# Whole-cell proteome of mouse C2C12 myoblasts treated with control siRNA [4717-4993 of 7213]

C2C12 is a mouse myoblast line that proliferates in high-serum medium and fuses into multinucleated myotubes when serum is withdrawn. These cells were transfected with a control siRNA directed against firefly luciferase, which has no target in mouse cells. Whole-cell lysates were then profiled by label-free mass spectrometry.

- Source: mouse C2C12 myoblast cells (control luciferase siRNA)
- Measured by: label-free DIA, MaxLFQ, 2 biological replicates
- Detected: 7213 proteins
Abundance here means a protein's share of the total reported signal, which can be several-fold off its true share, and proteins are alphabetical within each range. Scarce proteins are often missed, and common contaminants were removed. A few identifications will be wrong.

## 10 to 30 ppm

- 2200002D01Rik
- A4galt
- Abi2
- Abt1
- Acbd6
- Aff4
- Ago1
- Ak6
- Alg14
- Alg3
- Alkbh5
- Alkbh8
- Ap4b1
- Arfgef1
- Arhgap12
- Arhgap42
- Arhgef25
- Arid1b
- Arrb2
- Asnsd1
- Atg13
- Atp5if1
- Atp5mk
- Auh
- B4galt7
- Bckdha
- Bcl10
- Bhlhe41
- Bloc1s4
- Brap
- Btbd2
- Cacul1
- Camsap2
- Casc3
- Ccdc167
- Ccdc59
- Ccdc91
- Ccnd3
- Ccs
- Cd276
- Cdc42bpa
- Cep170b
- Cetn3
- Cfap36
- Chd1l
- Chka
- Ciao3
- Clcn3
- Clp1
- Clybl
- Cnot8
- Cnot9
- Col5a2
- Commd6
- Coq8b
- Cox7a2l
- Cp
- Cpne8
- Custos
- Cyp4f16
- Daam1
- Dcaf5
- Dcun1d2
- Ddx49
- Dhx16
- Dhx38
- Dip2b
- Dis3l
- Dlg5
- Dlgap4
- Dnajc17
- Dock8
- Dock9
- Dph1
- Dpm3
- Edil3
- Eed
- Egln1
- Eif4enif1
- Elmod2
- Eogt
- Ephb2
- Ephb4
- Exd2
- Extl3
- Fahd1
- Fam118a
- Fam20c
- Farp2
- Fbxl15
- Fbxo9
- Fmn1
- Fmnl2
- Galnt10
- Gcc1
- Gins2
- Gorasp1
- Gpn1
- Gpr107
- Gtf2h2
- Gtse1
- Hdac7
- Hsf1
- Hspa12b
- Ica1
- Ift122
- Ift140
- Ift25
- Ift70a1
- Igf1r
- Ints11
- Ints2
- Itpr1
- Jmjd1c
- Jpt2
- Kif22
- Kif7
- Klhl11
- Klhl30
- Kri1
- Lmcd1
- Lpin2
- Lsm14a
- Ltbp2
- Map2k6
- Med15
- Mettl26
- Mfn2
- Mfsd10
- Mib1
- Mief1
- Mlst8
- Myo19
- N4bp1
- Naa80
- Nab1
- Nars2
- Nckipsd
- Ndufaf3
- Ndufb8
- Nectin2
- Nfat5
- Nfatc1
- Nme7
- Npr2
- Nrde2
- Nsd3
- Nsun4
- Ociad2
- Ocrl
- Ogfr
- Orc2
- Orc6
- Ormdl1
- Pcf11
- Pcmtd2
- Pcnt
- Pdcd5
- Pde2a
- Pde4dip
- Pdzd8
- Pex1
- Phf10
- Phka1
- Phldb3
- Pias2
- Pik3ca
- Pkp1
- Plcg2
- Pld2
- Pnma8b
- Polr1g
- Polr3f
- Ppil2
- Pqbp1
- Prkrip1
- Prorsd1
- Prss23
- Psmc3ip
- Psmd10
- Ptdss1
- Pus7l
- Pwwp3a
- Pxdc1
- Pym1
- Qpctl
- Rab28
- Rabepk
- Rabif
- Ralgapb
- Rbck1
- Rhbdd1
- Rmc1
- Rnf181
- Rpia
- Rprd1a
- Rreb1
- Runx1
- Rxrb
- Samd4b
- Sap130
- Sema4c
- Senp7
- Sf3b4
- Sf3b6
- Sfswap
- Sgsm3
- Shfl
- Sirt5
- Skp1
- Skt
- Slc25a32
- Slc37a2
- Slc39a7
- Slc4a2
- Slc4a7
- Slu7
- Smg7
- Snx30
- Stac2
- Stard13
- Stard3nl
- Sting1
- Strada
- Stx6
- Sugp1
- Synrg
- Tacc3
- Taf2
- Tbc1d10b
- Tbc1d24
- Tcp11l1
- Tdg
- Tdp2
- Tfe3
- Tgm2
- Tgs1
- Timm21
- Timmdc1
- Tmem47
- Tnc
- Tnrc6a
- Tnrc6b
- Traf7
- Trir
- Trpm7
- Tsc22d2
- Tsku
- Tspan31
- Tspan4
- Ttc27
- Ttc33
- Txnrd2
- Ube2f
- Ubr1
- Ubtd1
- Unk
- Uqcrq
- Usp11
- Usp48
- Vars2
- Vezt
- Vkorc1l1
- Vps28
- Wdr45
- Wdr45b
- Wdr59
- Wdr83
- Xiap
- Yeats2
- Ythdc2
- Zc3h13
- Zc3hc1
- Zeb1
- Zfhx4
- Zfyve26
- Zmynd11